== Ca12, Carbonic anhydrase 12 in Mus musculus ==

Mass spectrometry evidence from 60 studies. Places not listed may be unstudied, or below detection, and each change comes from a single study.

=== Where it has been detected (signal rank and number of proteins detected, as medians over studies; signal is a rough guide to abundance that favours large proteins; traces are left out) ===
- kidney tubules — no. 560 of 6100 (2 studies, 460 to 670)
- glomerulus — no. 1500 of 6200 (2 studies, 1100 to 1900)
- brain endothelial cells — no. 1300 of 4900 (4 studies, 770 to 2400)
- submandibular gland — no. 1200 of 3900 (1 study)
- kidney — no. 1400 of 4600 (23 studies, middle half 1100 to 1800)
- kidney cortex — no. 1100 of 1700 (1 study)
- sublingual gland — no. 1700 of 3900 (1 study)
- cecum — no. 1800 of 4200 (1 study)
- intestinal epithelial cells — no. 2500 of 7300 (1 study)
- paw skin — no. 2500 of 6900 (2 studies, 2000 to 3100)
- proximal colon — no. 2300 of 5900 (1 study)
- microglia — no. 2700 of 6400 (2 studies, 2100 to 3400)
- jejunum — no. 3400 of 7600 (2 studies, 2500 to 4300)
- LM3 cells — no. 3000 of 5800 (1 study)
- colon epithelial cells — no. 3000 of 5800 (2 studies, 1700 to 4300)
- small intestine epithelium — no. 2900 of 4900 (1 study)
- large intestine — no. 3700 of 7300 (1 study)
- kidney glomerulus — no. 4100 of 8800 (1 study)
- brown adipose tissue — no. 3700 of 5300 (1 study)
- colon — no. 4800 of 8200 (4 studies, 2700 to 6900)
- colon epithelium (Mus musculus with Citrobacter rodentium) — no. 4300 of 6300 (1 study)
- intestine — no. 5200 of 8000 (1 study)
- forebrain — no. 5000 of 7600 (1 study)

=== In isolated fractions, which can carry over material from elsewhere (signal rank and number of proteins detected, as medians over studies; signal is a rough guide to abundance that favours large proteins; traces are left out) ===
- kidney, integral membranes — no. 360 of 1700 (1 study)

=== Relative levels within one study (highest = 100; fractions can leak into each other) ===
- kidney 100
- kidney 100, liver 16, brain 13
- kidney 100, large intestine 46, small intestine 36, stomach 25
- fractions of 4T1 cells: motile vesicles 100, small extracellular vesicles 45, 2800 g pellet 20, large extracellular vesicles 15, down to blebbisomes 10

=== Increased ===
- CD3/CD28 stimulation for 48 h vs not stimulated, Foxk1 knockout — CD8+ T cells from wild-type mice — quantified only in KO 48 h (n=4)
- wild-type C. rodentium-attached cells (6 dpi) vs uninfected — EpCAM+ colonic epithelial cells sorted from distal colon of C57BL/6 mice — 1.6× (n=3)
- CRM12 C. rodentium-attached cells (6 dpi) vs uninfected — EpCAM+ colonic epithelial cells sorted from distal colon of C57BL/6 mice — 1.6× (n=3)
- CYLD-deficient vs wild-type, day 3 of reprogramming — mouse embryonic fibroblasts and early iPSC colonies during reprogramming with Yamanaka factors — 2.5× (n=3)
- CYLD-deficient vs wild-type, day 4 of reprogramming — mouse embryonic fibroblasts and early iPSC colonies during reprogramming with Yamanaka factors — 3.3× (n=3)
- day 3 vs day 0 of reprogramming, CYLD-deficient — mouse embryonic fibroblasts and early iPSC colonies during reprogramming with Yamanaka factors — quantified only in KO day 3 (n=3)
- 4 weeks vs 1 week of age — kidney of C57BL/6J mice — 2× (n=10)
- anti-THSD7A IgG vs control IgG, in wild-type mice — isolated glomeruli of mice — 1.7× (n=7)
- 450 mOsm/l medium vs 350 mOsm/l control, both at 37 °C — quiescent primary lung fibroblasts from mice, grown to confluence in culture — 1.4× (n=2)
- osmotic stress (sucrose 450 mosm/L, 24 h) vs control medium, both mock transfected — mouse embryonic fibroblast (MEF) cells — quantified only in mock osmotic (n=5)
- imiquimod with vehicle gel vs vehicle gel only — back skin of adult mice — 1.9× (n=6)
- zileuton vs vehicle gel, both with imiquimod — back skin of adult mice — 1.6× (n=6)

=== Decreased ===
- C. rodentium-attached vs non-attached cells, wild-type infection at 6 dpi — EpCAM+ colonic epithelial cells sorted from distal colon of C57BL/6 mice — 2× (n=3)
- C. rodentium-attached vs non-attached cells, CRM12 infection at 6 dpi — EpCAM+ colonic epithelial cells sorted from distal colon of C57BL/6 mice — 1.5× (n=3)
- Ctu1 knockout vs control, both with 50 nM rapamycin — mouse EPP2 pancreatic cancer cells with doxycycline-induced Cas9 — 2.9× (n=5)
- Elp3 knockout vs control, both with 50 nM rapamycin — mouse EPP2 pancreatic cancer cells with doxycycline-induced Cas9 — 2.1× (n=5)
- 50 nM rapamycin (40 h) vs DMSO in Ctu1 knockout cells — mouse EPP2 pancreatic cancer cells with doxycycline-induced Cas9 — 1.9× (n=5)
- unilateral ureteral obstruction vs sham operation — kidney of adult mice — quantified only in Sham (n=5)

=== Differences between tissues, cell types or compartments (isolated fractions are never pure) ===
- MoVes vs small EVs — extracellular vesicles from mouse 4T1 breast cancer cells — 2.5× higher (n=3)
- MoVes vs large EVs — extracellular vesicles from mouse 4T1 breast cancer cells — 5.7× higher (n=3)
- kidney vs brain — Mus musculus — 7.5× higher (n=2)
- kidney vs liver, ZT4 — Mus musculus nuclear extract — quantified only in Kidney ZT4 (n=3)
- kidney vs liver, ZT7 — Mus musculus nuclear extract — quantified only in Kidney ZT7 (n=3)
- kidney vs liver, ZT10 — Mus musculus nuclear extract — quantified only in Kidney ZT10 (n=3)
- lung vs kidney — Mus musculus — quantified only in kidney (n=3)